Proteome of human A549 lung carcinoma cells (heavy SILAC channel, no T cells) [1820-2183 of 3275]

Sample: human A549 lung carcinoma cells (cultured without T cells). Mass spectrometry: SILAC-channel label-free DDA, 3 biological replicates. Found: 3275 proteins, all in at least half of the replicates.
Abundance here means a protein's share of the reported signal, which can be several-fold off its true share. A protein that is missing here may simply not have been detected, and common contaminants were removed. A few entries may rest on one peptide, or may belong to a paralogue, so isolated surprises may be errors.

gene	protein	abundance (ppm)	detected_in
NT5DC1	5'-nucleotidase domain-containing protein 1	26	3/3
XRCC1	DNA repair protein XRCC1	26	3/3
ATXN2	Ataxin-2	26	3/3
STX8	Syntaxin-8	26	3/3
CUX1	Homeobox protein cut-like 1	26	3/3
BCL2L13	Bcl-2-like protein 13	26	3/3
NUP107	Nuclear pore complex protein Nup107	26	3/3
PTPN11	Tyrosine-protein phosphatase non-receptor type 11	26	3/3
PBDC1	Protein PBDC1	25	3/3
STT3A	Dolichyl-diphosphooligosaccharide--protein glycosyltransferase subunit STT3A	25	3/3
DDX18	ATP-dependent RNA helicase DDX18	25	3/3
MRPS6	Small ribosomal subunit protein bS6m	25	3/3
UMPS	Uridine 5'-monophosphate synthase	25	3/3
RHOT2	Mitochondrial Rho GTPase 2	25	3/3
INA	Alpha-internexin	25	3/3
GCLC	Glutamate--cysteine ligase catalytic subunit	25	3/3
ADK	Adenosine kinase	25	3/3
TIPRL	TIP41-like protein	25	3/3
STRN4	Striatin-4	25	3/3
BET1	BET1 homolog	25	3/3
WDR43	WD repeat-containing protein 43	25	3/3
TBL3	Transducin beta-like protein 3	25	3/3
IKBKG	NF-kappa-B essential modulator	25	3/3
NTPCR	Cancer-related nucleoside-triphosphatase	25	3/3
PYCR2	Pyrroline-5-carboxylate reductase 2	25	3/3
PYGL	Glycogen phosphorylase, liver form	25	3/3
COA4	Cytochrome c oxidase assembly factor 4 homolog, mitochondrial	25	3/3
HIP1	Huntingtin-interacting protein 1	25	3/3
POLR1C	DNA-directed RNA polymerases I and III subunit RPAC1	25	3/3
KPNA3	Importin subunit alpha-4	25	3/3
BZW2	eIF5-mimic protein 1	25	3/3
LSM4	U6 snRNA-associated Sm-like protein LSm4	25	3/3
EPN1	Epsin-1	25	3/3
AP2S1	AP-2 complex subunit sigma	25	3/3
STX7	Syntaxin-7	24	3/3
ME2	NAD-dependent malic enzyme, mitochondrial	24	3/3
COLGALT1	Procollagen galactosyltransferase 1	24	3/3
NIFK	MKI67 FHA domain-interacting nucleolar phosphoprotein	24	3/3
RPL22L1	Ribosomal protein eL22-like	24	3/3
HSDL2	Hydroxysteroid dehydrogenase-like protein 2	24	3/3
UBXN1	UBX domain-containing protein 1	24	3/3
EPS15L1	Epidermal growth factor receptor substrate 15-like 1	24	3/3
RBM28	RNA-binding protein 28	24	3/3
SAFB2	Scaffold attachment factor B2	24	3/3
PSMF1	Proteasome inhibitor PI31 subunit	24	2/3
PRPF31	U4/U6 small nuclear ribonucleoprotein Prp31	24	3/3
IPO4	Importin-4	24	3/3
MED16	Mediator of RNA polymerase II transcription subunit 16	24	2/3
RAB8B	Ras-related protein Rab-8B	24	3/3
THOC7	THO complex subunit 7	24	3/3
KIF2A	Kinesin-like protein KIF2A	24	3/3
GAR1	H/ACA ribonucleoprotein complex subunit 1	24	3/3
CNIH4	Protein cornichon homolog 4	24	3/3
CWC15	Spliceosome-associated protein CWC15 homolog	24	3/3
SURF4	Surfeit locus protein 4	24	3/3
ANXA8L1	Annexin A8-like protein 1	24	3/3
PIN4	Peptidyl-prolyl cis-trans isomerase NIMA-interacting 4	24	3/3
LUZP1	Leucine zipper protein 1	24	3/3
GYG1	Glycogenin-1	24	3/3
ABHD11	sn-1-specific diacylglycerol lipase ABHD11	24	3/3
CHCHD5	Coiled-coil-helix-coiled-coil-helix domain-containing protein 5	24	3/3
PCCB	Propionyl-CoA carboxylase beta chain, mitochondrial	24	3/3
RAB5A	Ras-related protein Rab-5A	24	3/3
MGST3	Glutathione S-transferase 3, mitochondrial	24	3/3
HMGN4	High mobility group nucleosome-binding domain-containing protein 4	24	3/3
TSFM	Elongation factor Ts, mitochondrial	23	3/3
AKAP1	A-kinase anchor protein 1, mitochondrial	23	3/3
PGM2L1	Glucose 1,6-bisphosphate synthase	23	3/3
PDCL3	Phosducin-like protein 3	23	3/3
SEC11A	Signal peptidase complex catalytic subunit SEC11A	23	3/3
RBM10	RNA-binding protein 10	23	3/3
STK24	Serine/threonine-protein kinase 24	23	3/3
MAP2K1	Dual specificity mitogen-activated protein kinase kinase 1	23	3/3
DIS3	Exosome complex exonuclease RRP44	23	3/3
TSG101	Tumor susceptibility gene 101 protein	23	3/3
OSTC	Oligosaccharyltransferase complex subunit OSTC	23	3/3
YARS2	Tyrosine--tRNA ligase, mitochondrial	23	3/3
NUDCD1	NudC domain-containing protein 1	23	3/3
MRPL17	Large ribosomal subunit protein bL17m	23	3/3
PRNP	Major prion protein	23	3/3
HERC4	Probable E3 ubiquitin-protein ligase HERC4	23	3/3
A0A1W2PRB8	Cofactor required for Sp1 transcriptional activation subunit 6	23	3/3
PRPS2	Ribose-phosphate pyrophosphokinase 2	22	3/3
ITPA	Inosine triphosphate pyrophosphatase	22	3/3
MYLK	Myosin light chain kinase, smooth muscle	22	3/3
ATRIP	ATR-interacting protein	22	3/3
ANXA13	Annexin A13	22	3/3
COX7C	Cytochrome c oxidase subunit 7C, mitochondrial	22	3/3
TRMT61A	tRNA (adenine(58)-N(1))-methyltransferase catalytic subunit TRMT61A	22	3/3
HAT1	Histone acetyltransferase type B catalytic subunit	22	3/3
HSPBP1	Hsp70-binding protein 1	22	3/3
GBF1	Golgi-specific brefeldin A-resistance guanine nucleotide exchange factor 1	22	3/3
DDX47	Probable ATP-dependent RNA helicase DDX47	22	3/3
PRKAR1A	cAMP-dependent protein kinase type I-alpha regulatory subunit	22	3/3
CTNNB1	Catenin beta-1	22	3/3
HSD17B11	Estradiol 17-beta-dehydrogenase 11	22	3/3
APOL2	Apolipoprotein L2	22	3/3
SPTLC1	Serine palmitoyltransferase 1	22	3/3
PIR	Pirin	22	3/3
DNAJB12	DnaJ homolog subfamily B member 12	22	3/3
MAPK1	Mitogen-activated protein kinase 1	22	3/3
BAG6	Large proline-rich protein BAG6	22	3/3
NHP2	H/ACA ribonucleoprotein complex subunit 2	22	3/3
BPNT2	Golgi-resident adenosine 3',5'-bisphosphate 3'-phosphatase	22	3/3
RAB35	Ras-related protein Rab-35	22	2/3
CHMP2B	Charged multivesicular body protein 2b	22	3/3
ADPGK	ADP-dependent glucokinase	22	3/3
IK	Protein Red	22	3/3
KDSR	3-ketodihydrosphingosine reductase	22	3/3
CENPV	Centromere protein V	22	3/3
ALDH3B1	Aldehyde dehydrogenase family 3 member B1	22	3/3
EPM2AIP1	EPM2A-interacting protein 1	22	2/3
GNPNAT1	Glucosamine 6-phosphate N-acetyltransferase	22	3/3
NOC3L	Nucleolar complex protein 3 homolog	21	3/3
ATP6V0D1	V-type proton ATPase subunit d 1	21	3/3
FAM98A	Protein FAM98A	21	3/3
OSTF1	Osteoclast-stimulating factor 1	21	3/3
PGM3	Phosphoacetylglucosamine mutase	21	3/3
BLTP3A	Bridge-like lipid transfer protein family member 3A	21	3/3
PAPSS2	Bifunctional 3'-phosphoadenosine 5'-phosphosulfate synthase 2	21	3/3
POLRMT	DNA-directed RNA polymerase, mitochondrial	21	2/3
TMEM230	Transmembrane protein 230	21	3/3
DCXR	L-xylulose reductase	21	3/3
MRPL49	Large ribosomal subunit protein mL49	21	3/3
ENAH	Protein enabled homolog	21	3/3
AK4	Adenylate kinase 4, mitochondrial	21	3/3
MRPL18	Large ribosomal subunit protein uL18m	21	3/3
TXNRD2	Thioredoxin reductase 2, mitochondrial	21	3/3
PRPF3	U4/U6 small nuclear ribonucleoprotein Prp3	21	3/3
RIDA	2-iminobutanoate/2-iminopropanoate deaminase	21	3/3
PUS1	Pseudouridylate synthase 1 homolog	21	3/3
UFM1	Ubiquitin-fold modifier 1	21	3/3
CAMK2D	Calcium/calmodulin-dependent protein kinase type II subunit delta	21	3/3
ERLIN1	Erlin-1	21	3/3
PPP1R9B	Neurabin-2	21	3/3
HTATSF1	17S U2 SnRNP complex component HTATSF1	21	3/3
HMGN3	High mobility group nucleosome-binding domain-containing protein 3	21	3/3
PDCD10	Programmed cell death protein 10	21	3/3
ERC1	ELKS/Rab6-interacting/CAST family member 1	21	2/3
SH3GL1	Endophilin-A2	21	3/3
PIN1	Peptidyl-prolyl cis-trans isomerase NIMA-interacting 1	21	3/3
NLRP4	NACHT, LRR and PYD domains-containing protein 4	21	3/3
NT5C2	Cytosolic purine 5'-nucleotidase	20	3/3
MYCBP	c-Myc-binding protein	20	3/3
LIN7C	Protein lin-7 homolog C	20	3/3
SIRPA	Tyrosine-protein phosphatase non-receptor type substrate 1	20	3/3
ATOX1	Copper transport protein ATOX1	20	3/3
SUPT6H	Transcription elongation factor SPT6	20	3/3
MYO1E	Unconventional myosin-Ie	20	3/3
CADM1	Cell adhesion molecule 1	20	3/3
NUP88	Nuclear pore complex protein Nup88	20	3/3
GNE	Bifunctional UDP-N-acetylglucosamine 2-epimerase/N-acetylmannosamine kinase	20	3/3
GOLGA5	Golgin subfamily A member 5	20	3/3
EIF2B2	Translation initiation factor eIF2B subunit beta	20	3/3
EMC2	ER membrane protein complex subunit 2	20	3/3
MAK16	Protein MAK16 homolog	20	3/3
MICOS10	MICOS complex subunit MIC10	20	2/3
EXOSC10	Exosome complex component 10	20	3/3
PURA	Transcriptional activator protein Pur-alpha	20	3/3
CUTA	Protein CutA	20	3/3
TRIP10	Cdc42-interacting protein 4	20	3/3
RHOC	Rho-related GTP-binding protein RhoC	20	2/3
DNASE2	Deoxyribonuclease-2-alpha	20	3/3
TOLLIP	Toll-interacting protein	20	3/3
ARL8B	ADP-ribosylation factor-like protein 8B	20	3/3
CSTF2T	Cleavage stimulation factor subunit 2 tau variant	20	3/3
HYPK	Huntingtin-interacting protein K	20	3/3
SPATS2L	SPATS2-like protein	20	3/3
PLPBP	Pyridoxal phosphate homeostasis protein	20	3/3
DDAH1	N(G),N(G)-dimethylarginine dimethylaminohydrolase 1	20	3/3
CLNS1A	Methylosome subunit pICln	20	3/3
SEC23B	Protein transport protein Sec23B	20	2/3
NSDHL	Sterol-4-alpha-carboxylate 3-dehydrogenase, decarboxylating	20	3/3
ARL1	ADP-ribosylation factor-like protein 1	20	3/3
S100A3	Protein S100-A3	20	3/3
TNPO3	Transportin-3	20	3/3
NDUFS5	NADH dehydrogenase [ubiquinone] iron-sulfur protein 5	20	3/3
TRNT1	CCA tRNA nucleotidyltransferase 1, mitochondrial	20	3/3
LSM3	U6 snRNA-associated Sm-like protein LSm3	19	3/3
BTF3L4	Transcription factor BTF3 homolog 4	19	3/3
WDR55	WD repeat-containing protein 55	19	3/3
SACM1L	Phosphatidylinositol-3-phosphatase SAC1	19	3/3
LSM6	U6 snRNA-associated Sm-like protein LSm6	19	3/3
LAMB1	Laminin subunit beta-1	19	3/3
COX20	Cytochrome c oxidase assembly protein COX20, mitochondrial	19	3/3
CPPED1	Serine/threonine-protein phosphatase CPPED1	19	3/3
PAF1	RNA polymerase II-associated factor 1 homolog	19	3/3
TIMM8A	Mitochondrial import inner membrane translocase subunit Tim8 A	19	3/3
PWP2	Periodic tryptophan protein 2 homolog	19	3/3
IRGQ	Immunity-related GTPase family Q protein	19	3/3
PLXNB2	Plexin-B2	19	3/3
ECPAS	Proteasome adapter and scaffold protein ECM29	19	3/3
LYRM7	Complex III assembly factor LYRM7	19	3/3
CLCC1	Chloride channel CLIC-like protein 1	19	2/3
PAIP1	Polyadenylate-binding protein-interacting protein 1	19	3/3
NDUFB8	NADH dehydrogenase [ubiquinone] 1 beta subcomplex subunit 8, mitochondrial	19	3/3
PRRC1	Protein PRRC1	19	3/3
BCL2L1	Bcl-2-like protein 1	19	3/3
RAB11FIP5	Rab11 family-interacting protein 5	19	3/3
NUP50	Nuclear pore complex protein Nup50	19	3/3
NR3C1	Glucocorticoid receptor	19	3/3
SEL1L	Protein sel-1 homolog 1	19	3/3
MMGT1	ER membrane protein complex subunit 5	19	3/3
XPOT	Exportin-T	19	3/3
POLR2B	DNA-directed RNA polymerase II subunit RPB2	19	3/3
CHMP3	Charged multivesicular body protein 3	19	2/3
HLA-C	HLA class I histocompatibility antigen, C alpha chain	19	3/3
ATL2	Atlastin-2	19	3/3
TOMM6	Mitochondrial import receptor subunit TOM6 homolog	18	3/3
MCU	Calcium uniporter protein, mitochondrial	18	3/3
NAE1	NEDD8-activating enzyme E1 regulatory subunit	18	3/3
SP3	Transcription factor Sp3	18	3/3
MRPL30	Large ribosomal subunit protein uL30m	18	3/3
MUC13	Mucin-13	18	3/3
METAP1	Methionine aminopeptidase 1	18	3/3
CLPB	Mitochondrial disaggregase	18	3/3
WDR44	WD repeat-containing protein 44	18	3/3
RRS1	Ribosome biogenesis regulatory protein homolog	18	3/3
RER1	Protein RER1	18	3/3
SMC4	Structural maintenance of chromosomes protein 4	18	3/3
RIF1	Telomere-associated protein RIF1	18	3/3
SNX2	Sorting nexin-2	18	3/3
PARVA	Alpha-parvin	18	3/3
SNX5	Sorting nexin-5	18	3/3
LEMD2	LEM domain-containing protein 2	18	3/3
EXOSC5	Exosome complex component RRP46	18	3/3
VBP1	Prefoldin subunit 3	18	3/3
UBE2H	Ubiquitin-conjugating enzyme E2 H	18	3/3
ARFIP1	Arfaptin-1	18	3/3
LMAN2L	VIP36-like protein	18	3/3
PDHX	Pyruvate dehydrogenase protein X component, mitochondrial	18	3/3
TUBG1/TUBG2	Tubulin gamma-1 chain	18	3/3
MRPS28	Small ribosomal subunit protein bS1m	18	2/3
TAX1BP3	Tax1-binding protein 3	18	3/3
ZNF326	DBIRD complex subunit ZNF326	18	3/3
MT1F	Metallothionein-1F	18	3/3
HDAC2	Histone deacetylase 2	18	3/3
DCBLD2	Discoidin, CUB and LCCL domain-containing protein 2	18	3/3
RABGGTA	Geranylgeranyl transferase type-2 subunit alpha	18	3/3
CSTF1	Cleavage stimulation factor subunit 1	18	3/3
DNAJC3	DnaJ homolog subfamily C member 3	18	3/3
TTN	Titin	18	2/3
PDS5A	Sister chromatid cohesion protein PDS5 homolog A	18	3/3
ZSWIM8	Zinc finger SWIM domain-containing protein 8	18	2/3
CEP170	Centrosomal protein of 170 kDa	18	3/3
DDX27	Probable ATP-dependent RNA helicase DDX27	18	3/3
PRPF4	U4/U6 small nuclear ribonucleoprotein Prp4	18	3/3
SMNDC1	Survival of motor neuron-related-splicing factor 30	18	3/3
PAPSS1	Bifunctional 3'-phosphoadenosine 5'-phosphosulfate synthase 1	17	3/3
GCSH	Glycine cleavage system H protein, mitochondrial	17	3/3
GON7	EKC/KEOPS complex subunit GON7	17	3/3
FKBP9	Peptidyl-prolyl cis-trans isomerase FKBP9	17	3/3
RRP7A	Ribosomal RNA-processing protein 7 homolog A	17	3/3
TMEM33	Transmembrane protein 33	17	3/3
ACAD9	Complex I assembly factor ACAD9, mitochondrial	17	3/3
ATP6V1F	V-type proton ATPase subunit F	17	3/3
SSR3	Translocon-associated protein subunit gamma	17	2/3
OGFR	Opioid growth factor receptor	17	3/3
GNAI1	Guanine nucleotide-binding protein G(i) subunit alpha-1	17	3/3
SLC16A1	Monocarboxylate transporter 1	17	3/3
AKAP13	A-kinase anchor protein 13	17	3/3
DHX29	ATP-dependent RNA helicase DHX29	17	3/3
CNOT1	CCR4-NOT transcription complex subunit 1	17	3/3
P4HA1	Prolyl 4-hydroxylase subunit alpha-1	17	3/3
POLDIP3	Polymerase delta-interacting protein 3	17	2/3
F11R	Junctional adhesion molecule A	17	3/3
SNTB2	Beta-2-syntrophin	17	3/3
PRAF2	PRA1 family protein 2	17	3/3
MRPL37	Large ribosomal subunit protein mL37	17	3/3
UBE2A	Ubiquitin-conjugating enzyme E2 A	17	2/3
DAD1	Dolichyl-diphosphooligosaccharide--protein glycosyltransferase subunit DAD1	17	3/3
MRPS34	Small ribosomal subunit protein mS34	17	3/3
DPP7	Dipeptidyl peptidase 2	17	3/3
PITPNB	Phosphatidylinositol transfer protein beta isoform	17	3/3
POLDIP2	Polymerase delta-interacting protein 2	17	3/3
TMX2	Thioredoxin-related transmembrane protein 2	17	3/3
SEC24B	Protein transport protein Sec24B	17	3/3
TMED1	Transmembrane emp24 domain-containing protein 1	17	3/3
MALSU1	Mitochondrial assembly of ribosomal large subunit protein 1	17	2/3
ALDH4A1	Delta-1-pyrroline-5-carboxylate dehydrogenase, mitochondrial	17	3/3
SEPTIN10	Septin-10	17	2/3
ILK	Scaffold protein ILK	17	3/3
LRBA	Lipopolysaccharide-responsive and beige-like anchor protein	17	3/3
CD99L2	CD99 antigen-like protein 2	17	3/3
CERS2	Ceramide synthase 2	17	3/3
RAB27B	Ras-related protein Rab-27B	17	3/3
PDE12	2',5'-phosphodiesterase 12	17	3/3
RNF185	E3 ubiquitin-protein ligase RNF185	17	3/3
BAZ1B	Tyrosine-protein kinase BAZ1B	17	3/3
CDK5RAP3	CDK5 regulatory subunit-associated protein 3	17	3/3
PARN	Poly(A)-specific ribonuclease PARN	17	3/3
EIF4A2	Eukaryotic initiation factor 4A-II	17	2/3
FTH1	Ferritin heavy chain	17	3/3
PFN2	Profilin-2	17	3/3
ADNP	Activity-dependent neuroprotector homeobox protein	16	3/3
RNASET2	Ribonuclease T2	16	3/3
DNAJC1	DnaJ homolog subfamily C member 1	16	3/3
GADD45GIP1	Large ribosomal subunit protein mL64	16	3/3
DNAJC2	DnaJ homolog subfamily C member 2	16	3/3
UBXN4	UBX domain-containing protein 4	16	3/3
FECH	Ferrochelatase, mitochondrial	16	2/3
GRAMD1A	Protein Aster-A	16	3/3
REXO2	Oligoribonuclease, mitochondrial	16	3/3
MRPL58	Large ribosomal subunit protein mL62	16	3/3
MTUS1	Microtubule-associated tumor suppressor 1	16	3/3
HDAC7	Histone deacetylase 7	16	2/3
GALE	UDP-glucose 4-epimerase	16	3/3
PRRC2A	Protein PRRC2A	16	2/3
NOL10	Nucleolar protein 10	16	3/3
PTPN23	Tyrosine-protein phosphatase non-receptor type 23	16	3/3
ADA	Adenosine deaminase	16	3/3
NOL6	Nucleolar protein 6	16	3/3
PEA15	Astrocytic phosphoprotein PEA-15	16	3/3
MRPL11	Large ribosomal subunit protein uL11m	16	3/3
KNOP1	Lysine-rich nucleolar protein 1	16	2/3
APOOL	MICOS complex subunit MIC27	16	3/3
ATP6V1G1	V-type proton ATPase subunit G 1	16	3/3
DNMT1	DNA (cytosine-5)-methyltransferase 1	16	3/3
ASAP1	Arf-GAP with SH3 domain, ANK repeat and PH domain-containing protein 1	16	2/3
SSU72	RNA polymerase II subunit A C-terminal domain phosphatase SSU72	16	3/3
RANBP3	Ran-binding protein 3	16	3/3
WDR75	WD repeat-containing protein 75	16	3/3
SKIC2	Superkiller complex protein 2	16	3/3
PLBD2	Putative phospholipase B-like 2	16	3/3
WASHC2C	WASH complex subunit 2C	16	3/3
NOP10	H/ACA ribonucleoprotein complex subunit 3	16	2/3
MTHFD1L	Monofunctional C1-tetrahydrofolate synthase, mitochondrial	16	3/3
TRIM47	E3 ubiquitin-protein ligase TRIM47	16	3/3
RDH10	Retinol dehydrogenase 10	16	3/3
SEC63	Translocation protein SEC63 homolog	16	3/3
EXOSC2	Exosome complex component RRP4	16	3/3
PLCG2	1-phosphatidylinositol 4,5-bisphosphate phosphodiesterase gamma-2	16	3/3
MRPL39	Large ribosomal subunit protein mL39	15	3/3
HDHD5	Haloacid dehalogenase-like hydrolase domain-containing 5	15	3/3
ASNS	Asparagine synthetase [glutamine-hydrolyzing]	15	3/3
CD47	Leukocyte surface antigen CD47	15	3/3
EML2	Echinoderm microtubule-associated protein-like 2	15	3/3
TAP1	Antigen peptide transporter 1	15	3/3
PLD3	5'-3' exonuclease PLD3	15	3/3
ENOPH1	Enolase-phosphatase E1	15	3/3
PUM3	Pumilio homolog 3	15	3/3
TAPBP	Tapasin	15	3/3
RAB11A	Ras-related protein Rab-11A	15	2/3
STX4	Syntaxin-4	15	3/3
PPP1R7	Protein phosphatase 1 regulatory subunit 7	15	3/3
CEACAM5	Cell adhesion molecule CEACAM5	15	3/3
TIMM23/TIMM23B	Mitochondrial import inner membrane translocase subunit Tim23	15	3/3
HNRNPLL	Heterogeneous nuclear ribonucleoprotein L-like	15	3/3
GOPC	Golgi-associated PDZ and coiled-coil motif-containing protein	15	3/3
THOP1	Thimet oligopeptidase	15	3/3
EMG1	Ribosomal RNA small subunit methyltransferase NEP1	15	3/3
ATP6V1B2	V-type proton ATPase subunit B, brain isoform	15	3/3
SHMT1	Serine hydroxymethyltransferase, cytosolic	15	3/3
SPPL2A	Signal peptide peptidase-like 2A	15	3/3
MRPL14	Large ribosomal subunit protein uL14m	15	3/3
NUDT21	Cleavage and polyadenylation specificity factor subunit 5	15	3/3
LIMA1	LIM domain and actin-binding protein 1	15	2/3
ELAC2	Zinc phosphodiesterase ELAC protein 2	15	3/3
MRPL54	Large ribosomal subunit protein mL54	15	3/3
NDUFA6	NADH dehydrogenase [ubiquinone] 1 alpha subcomplex subunit 6	15	3/3
AP3B1	AP-3 complex subunit beta-1	15	3/3
UBAP2	Ubiquitin-associated protein 2	15	3/3
CHERP	Calcium homeostasis endoplasmic reticulum protein	15	3/3
GRIPAP1	GRIP1-associated protein 1	15	3/3